== Sodium/potassium-transporting ATPase subunit alpha-1 (ATP1A1), Equus caballus ==

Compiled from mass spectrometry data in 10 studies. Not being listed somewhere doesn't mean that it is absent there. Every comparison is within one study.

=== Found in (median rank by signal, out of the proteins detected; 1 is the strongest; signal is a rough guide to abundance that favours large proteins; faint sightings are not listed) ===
- yolk sac fluid  rank 10 of 660 (1 study)
- right ventricle  rank 85 of 4600 (1 study)
- myofibroblasts  rank 190 of 3200 (1 study)
- dental pulp  rank 120 of 880 (1 study)
- superficial digital flexor tendon  rank 290 of 4600 (1 study)
- deep digital flexor tendon  rank 270 of 3900 (1 study)
- common digital extensor tendon  rank 290 of 3800 (1 study)
- left ventricle  rank 330 of 3600 (2 studies, 65 to 600)
- articular cartilage  rank 340 of 3000 (1 study)
- right atrium  rank 410 of 3900 (2 studies, 110 to 710)
- endometrium  rank 330 of 2000 (1 study)
- left atrium  rank 620 of 3100 (3 studies, 130 to 880)

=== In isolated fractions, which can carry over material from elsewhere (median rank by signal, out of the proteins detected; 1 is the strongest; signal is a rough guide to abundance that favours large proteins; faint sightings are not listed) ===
- uterine fluid, extracellular vesicles  rank 140 of 950 (1 study)